== Mus musculus Lrmda (Leucine-rich melanocyte differentiation-associated protein) ==

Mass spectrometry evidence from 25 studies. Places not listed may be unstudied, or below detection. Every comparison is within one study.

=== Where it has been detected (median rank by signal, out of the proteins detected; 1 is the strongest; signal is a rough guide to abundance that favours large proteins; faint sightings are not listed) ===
cultured microglia | #2400 of 7000 (1 study)
peritoneal macrophages | #2400 of 6800 (1 study)
RAW264.7 cells | #1800 of 2800 (1 study)
splenic red pulp macrophages | #3000 of 6400 (1 study)
epididymal white adipose tissue | #3600 of 6700 (2 studies, 2800 to 4400)
hematopoietic progenitor cells | #3700 of 6600 (1 study)
bone marrow-derived macrophages | #3700 of 6200 (3 studies, 3300 to 4700)
AML cells | #3600 of 5600 (1 study)
forearm bone | #3900 of 6400 (1 study)
spleen | #4500 of 8300 (1 study)
femur | #4000 of 6200 (1 study)
lung | #4100 of 6300 (1 study)
pelvis | #4100 of 6100 (1 study)
spinal cord macrophages | #4800 of 8400 (1 study)
IMG microglial cells | #4800 of 8100 (1 study)
microglia | #4500 of 7000 (5 studies, 970 to 5400)
liver sinusoidal endothelial cells | #4400 of 6500 (1 study)
subcutaneous white adipose tissue | #4600 of 6900 (2 studies, 3800 to 5500)
gonadal white adipocytes | #5100 of 7600 (1 study)

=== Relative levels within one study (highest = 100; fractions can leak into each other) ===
cultured microglia 100, microglia 18

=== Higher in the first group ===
immortalized mouse macrophages (wild type); LPS (24 h) vs untreated: 4.2× (n=3)
liver of mice; CDAHFD vs regular chow: quantified only in CDAHFD (n=6)
quiescent primary lung fibroblasts from mice, grown to confluence in culture; 450 mOsm/l medium vs 350 mOsm/l control, both at 37 °C: 1.4× (n=2)

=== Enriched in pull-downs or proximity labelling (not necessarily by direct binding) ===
streptavidin pull-downs of biotinylated proteins from cortex of adult mice with astrocyte-specific AAV expression; astrocyte TurboID pull-down vs tdTomato control pull-down, both LPS-injected: quantified only in TurboID LPS (n=3)